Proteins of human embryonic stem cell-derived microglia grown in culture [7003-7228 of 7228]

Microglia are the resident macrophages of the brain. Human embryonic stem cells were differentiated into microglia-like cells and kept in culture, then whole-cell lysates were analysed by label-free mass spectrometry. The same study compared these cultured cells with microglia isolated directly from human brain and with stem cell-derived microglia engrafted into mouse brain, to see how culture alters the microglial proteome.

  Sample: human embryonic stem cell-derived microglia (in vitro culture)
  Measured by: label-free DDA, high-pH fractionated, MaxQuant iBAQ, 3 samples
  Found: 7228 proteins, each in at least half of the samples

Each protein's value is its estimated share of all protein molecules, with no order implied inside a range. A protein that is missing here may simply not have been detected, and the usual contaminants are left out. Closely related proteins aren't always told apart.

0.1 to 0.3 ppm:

| symbol | protein |
| --- | --- |
| ABCC3 | ATP-binding cassette sub-family C member 3 |
| ABLIM1 | Actin-binding LIM protein 1 |
| AGGF1 | Angiogenic factor with G patch and FHA domains 1 |
| AMBRA1 | Activating molecule in BECN1-regulated autophagy protein 1 |
| ANKRD27 | Ankyrin repeat domain-containing protein 27 |
| ANLN | Anillin |
| ARHGAP22 | Rho GTPase-activating protein 22 |
| ARHGEF12 | Rho guanine nucleotide exchange factor 12 |
| ARHGEF16 | Rho guanine nucleotide exchange factor 16 |
| BLTP1 | Bridge-like lipid transfer protein family member 1 |
| BMAL1 | Basic helix-loop-helix ARNT-like protein 1 |
| BUB1B | Mitotic checkpoint serine/threonine-protein kinase BUB1 beta |
| CABIN1 | Calcineurin-binding protein cabin-1 |
| CAPN15 | Calpain-15 |
| CASP8AP2 | CASP8-associated protein 2 |
| CCDC9B | Coiled-coil domain-containing protein 9B |
| CD163L1 | Scavenger receptor cysteine-rich type 1 protein M160 |
| CDK5RAP2 | CDK5 regulatory subunit-associated protein 2 |
| CEACAM8 | Cell adhesion molecule CEACAM8 |
| CEP131 | Centrosomal protein of 131 kDa |
| CEP152 | Centrosomal protein of 152 kDa |
| CEP290 | Centrosomal protein of 290 kDa |
| CEP55 | Centrosomal protein of 55 kDa |
| CEP76 | Centrosomal protein of 76 kDa |
| CEP97 | Centrosomal protein of 97 kDa |
| CFLAR | CASP8 and FADD-like apoptosis regulator |
| CHD9 | Chromodomain-helicase-DNA-binding protein 9 |
| CHTF18 | Chromosome transmission fidelity protein 18 homolog |
| CIC | Protein capicua homolog |
| CLK1 | Dual specificity protein kinase CLK1 |
| CLK4 | Dual specificity protein kinase CLK4 |
| CNTRL | Centriolin |
| COBL | Protein cordon-bleu |
| COP1 | E3 ubiquitin-protein ligase COP1 |
| CR1 | Complement receptor type 1 |
| DAAM1 | Disheveled-associated activator of morphogenesis 1 |
| DAGLA | Diacylglycerol lipase-alpha |
| DDX60L | Probable ATP-dependent RNA helicase DDX60-like |
| DENND2D | DENN domain-containing protein 2D |
| DENND5B | DENN domain-containing protein 5B |
| DMD | Dystrophin |
| EFHD1 | EF-hand domain-containing protein D1 |
| ELF2 | ETS-related transcription factor Elf-2 |
| ENOX2 | Ecto-NOX disulfide-thiol exchanger 2 |
| EPHA2 | Ephrin type-A receptor 2 |
| EVI5L | EVI5-like protein |
| FAM135B | Protein FAM135B |
| FAM193A | Protein FAM193A |
| FAM83H | Protein FAM83H |
| FANCI | Fanconi anemia group I protein |
| FBXW9 | F-box/WD repeat-containing protein 9 |
| FILIP1L | Filamin A-interacting protein 1-like |
| FMN1 | Formin-1 |
| FNIP2 | Folliculin-interacting protein 2 |
| FSIP2 | Fibrous sheath-interacting protein 2 |
| FZR1 | Fizzy-related protein homolog |
| GCFC2 | Intron Large complex component GCFC2 |
| GGNBP2 | Gametogenetin-binding protein 2 |
| GPAM | Glycerol-3-phosphate acyltransferase 1, mitochondrial |
| GPATCH4 | G patch domain-containing protein 4 |
| HIVEP3 | Transcription factor HIVEP3 |
| IFT140 | Intraflagellar transport protein 140 homolog |
| IL6ST | Interleukin-6 receptor subunit beta |
| INPP5F | Phosphatidylinositide phosphatase SAC2 |
| ISG20L2 | Interferon-stimulated 20 kDa exonuclease-like 2 |
| JMJD1C | Probable JmjC domain-containing histone demethylation protein 2C |
| KANK1 | KN motif and ankyrin repeat domain-containing protein 1 |
| KANSL2 | KAT8 regulatory NSL complex subunit 2 |
| KAT2B | Histone acetyltransferase KAT2B |
| KAT6A | Histone acetyltransferase KAT6A |
| KDM4A | Lysine-specific demethylase 4A |
| KDM4B | Lysine-specific demethylase 4B |
| KIAA1671 | Uncharacterized protein KIAA1671 |
| KIF21A | Kinesin-like protein KIF21A |
| KIF23 | Kinesin-like protein KIF23 |
| KLHDC2 | Kelch domain-containing protein 2 |
| KLHL18 | Kelch-like protein 18 |
| KLHL26 | Kelch-like protein 26 |
| KMT2C | Histone-lysine N-methyltransferase 2C |
| LIN54 | Protein lin-54 homolog |
| LPIN3 | Phosphatidate phosphatase LPIN3 |
| LRRK2 | Leucine-rich repeat serine/threonine-protein kinase 2 |
| MAGI1 | Membrane-associated guanylate kinase, WW and PDZ domain-containing protein 1 |
| MAP2 | Microtubule-associated protein 2 |
| MBTPS1 | Membrane-bound transcription factor site-1 protease |
| ME3 | NADP-dependent malic enzyme, mitochondrial |
| MYH7 | Myosin-7 |
| MYO19 | Unconventional myosin-XIX |
| MYO7A | Unconventional myosin-VIIa |
| MYO7B | Unconventional myosin-VIIb |
| N4BP2 | NEDD4-binding protein 2 |
| NBR1 | Next to BRCA1 gene 1 protein |
| NCOA2 | Nuclear receptor coactivator 2 |
| NCOA6 | Nuclear receptor coactivator 6 |
| NEFL | Neurofilament light polypeptide |
| NEK1 | Serine/threonine-protein kinase Nek1 |
| NIN | Ninein |
| NRIP3 | Nuclear receptor-interacting protein 3 |
| NT5DC3 | 5'-nucleotidase domain-containing protein 3 |
| OTUD7B | OTU domain-containing protein 7B |
| P3H2 | Prolyl 3-hydroxylase 2 |
| PCNX3 | Pecanex-like protein 3 |
| PDZD8 | PDZ domain-containing protein 8 |
| PEAK1 | Inactive tyrosine-protein kinase PEAK1 |
| PGM5 | Phosphoglucomutase-like protein 5 |
| PIBF1 | Progesterone-induced-blocking factor 1 |
| PLEKHG2 | Pleckstrin homology domain-containing family G member 2 |
| PLXNA3 | Plexin-A3 |
| POF1B | Protein POF1B |
| PRR14L | Protein PRR14L |
| PTAR1 | Protein prenyltransferase alpha subunit repeat-containing protein 1 |
| RECQL5 | ATP-dependent DNA helicase Q5 |
| RGL1 | Ral guanine nucleotide dissociation stimulator-like 1 |
| RIF1 | Telomere-associated protein RIF1 |
| RIMBP3/RIMBP3B/RIMBP3C | RIMS-binding protein 3A |
| RSBN1L | Lysine-specific demethylase RSBN1L |
| SECISBP2L | Selenocysteine insertion sequence-binding protein 2-like |
| SENP2 | Sentrin-specific protease 2 |
| SENP7 | Sentrin-specific protease 7 |
| SETD9 | SET domain-containing protein 9 |
| SHB | SH2 domain-containing adapter protein B |
| SIK2 | Serine/threonine-protein kinase SIK2 |
| SIK3 | Serine/threonine-protein kinase SIK3 |
| SIRPB1 | Signal-regulatory protein beta-1 |
| SORCS1 | VPS10 domain-containing receptor SorCS1 |
| SPAG1 | Sperm-associated antigen 1 |
| SPICE1 | Spindle and centriole-associated protein 1 |
| SPTBN2 | Spectrin beta chain, non-erythrocytic 2 |
| STARD8 | StAR-related lipid transfer protein 8 |
| SUSD1 | Sushi domain-containing protein 1 |
| SYNE1 | Nesprin-1 |
| SYNM | Synemin |
| SYTL1 | Synaptotagmin-like protein 1 |
| TANC1 | Protein TANC1 |
| TBC1D12 | TBC1 domain family member 12 |
| TBC1D25 | TBC1 domain family member 25 |
| TGS1 | Trimethylguanosine synthase |
| TINF2 | TERF1-interacting nuclear factor 2 |
| TMTC4 | Protein O-mannosyl-transferase TMTC4 |
| TNIP2 | TNFAIP3-interacting protein 2 |
| TNK2 | Activated CDC42 kinase 1 |
| TNRC6A | Trinucleotide repeat-containing gene 6A protein |
| TOP3A | DNA topoisomerase 3-alpha |
| TPX2 | Targeting protein for Xklp2 |
| TRAF3IP2 | E3 ubiquitin ligase TRAF3IP2 |
| TRERF1 | Transcriptional-regulating factor 1 |
| TRIM2 | Tripartite motif-containing protein 2 |
| TRIM27 | Zinc finger protein RFP |
| TRPM7 | Transient receptor potential cation channel subfamily M member 7 |
| TRPV4 | Transient receptor potential cation channel subfamily V member 4 |
| TTC14 | Tetratricopeptide repeat protein 14 |
| TTC33 | Tetratricopeptide repeat protein 33 |
| TUT4 | Terminal uridylyltransferase 4 |
| TWNK | Twinkle mtDNA helicase |
| UBN1 | Ubinuclein-1 |
| UHRF2 | E3 ubiquitin-protein ligase UHRF2 |
| UNC5B | Netrin receptor UNC5B |
| USP2 | Ubiquitin carboxyl-terminal hydrolase 2 |
| USP20 | Ubiquitin carboxyl-terminal hydrolase 20 |
| USP36 | Ubiquitin carboxyl-terminal hydrolase 36 |
| USP38 | Ubiquitin carboxyl-terminal hydrolase 38 |
| VPS54 | Vacuolar protein sorting-associated protein 54 |
| WWC3 | Protein WWC3 |
| ZBTB21 | Zinc finger and BTB domain-containing protein 21 |
| ZCCHC9 | Zinc finger CCHC domain-containing protein 9 |
| ZFC3H1 | Zinc finger C3H1 domain-containing protein |
| ZHX1 | Zinc fingers and homeoboxes protein 1 |
| ZHX3 | Zinc fingers and homeoboxes protein 3 |
| ZMYND11 | Zinc finger MYND domain-containing protein 11 |
| ZNF28/ZNF468 | Zinc finger protein 28 |
| ZNF451 | E3 SUMO-protein ligase ZNF451 |
| ZNF609 | Zinc finger protein 609 |
| ZNF644 | Zinc finger protein 644 |
| ZNF740 | Zinc finger protein 740 |
| ZNF845 | Zinc finger protein 845 |
| ZSWIM6 | Zinc finger SWIM domain-containing protein 6 |

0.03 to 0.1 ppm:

| gene | protein |
| --- | --- |
| ABCA2 | ATP-binding cassette sub-family A member 2 |
| ACCS | 1-aminocyclopropane-1-carboxylate synthase-like protein 1 |
| AHDC1 | Transcription factor Gibbin |
| AKAP12 | A-kinase anchor protein 12 |
| ANK2 | Ankyrin-2 |
| ARHGEF5 | Rho guanine nucleotide exchange factor 5 |
| ATR | Serine/threonine-protein kinase ATR |
| C2CD3 | C2 domain-containing protein 3 |
| CIT | Citron Rho-interacting kinase |
| CNTROB | Centrobin |
| COL6A3 | Collagen alpha-3(VI) chain |
| CPED1 | Cadherin-like and PC-esterase domain-containing protein 1 |
| DOCK3 | Dedicator of cytokinesis protein 3 |
| DOP1A | Protein DOP1A |
| EHBP1 | EH domain-binding protein 1 |
| ETV3 | ETS translocation variant 3 |
| GON4L | GON-4-like protein |
| HOOK2 | Protein Hook homolog 2 |
| ITPRIPL2 | Inositol 1,4,5-trisphosphate receptor-interacting protein-like 2 |
| KANSL1 | KAT8 regulatory NSL complex subunit 1 |
| KDM1B | Lysine-specific histone demethylase 2 |
| KDM5A | Lysine-specific demethylase 5A |
| KDM6A | Lysine-specific demethylase 6A |
| KMT2D | Histone-lysine N-methyltransferase 2D |
| LLGL2 | LLGL scribble cell polarity complex component 2 |
| LZTS2 | Leucine zipper putative tumor suppressor 2 |
| MAP1B | Microtubule-associated protein 1B |
| MED13 | Mediator of RNA polymerase II transcription subunit 13 |
| MGA | MAX gene-associated protein |
| MMS22L | Protein MMS22-like |
| NEK4 | Serine/threonine-protein kinase Nek4 |
| OBSCN | Obscurin |
| PCSK6 | Proprotein convertase subtilisin/kexin type 6 |
| POTEF | POTE ankyrin domain family member F |
| PTPRB | Receptor-type tyrosine-protein phosphatase beta |
| RBM41 | RNA-binding protein 41 |
| SACS | Sacsin |
| SCLT1 | Sodium channel and clathrin linker 1 |
| SLIT2 | Slit homolog 2 protein |
| TCP11L2 | T-complex protein 11-like protein 2 |
| TTN | Titin |
| VLDLR | Very low-density lipoprotein receptor |
| VPS13B | Intermembrane lipid transfer protein VPS13B |
| WDR62 | WD repeat-containing protein 62 |
| ZBTB33 | Transcriptional regulator Kaiso |
| ZBTB4 | Zinc finger and BTB domain-containing protein 4 |
| ZNF574 | Zinc finger protein 574 |

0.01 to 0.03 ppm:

| gene | description |
| --- | --- |
| BSN | Protein bassoon |
| CENPF | Centromere protein F |
| MYO9A | Unconventional myosin-IXa |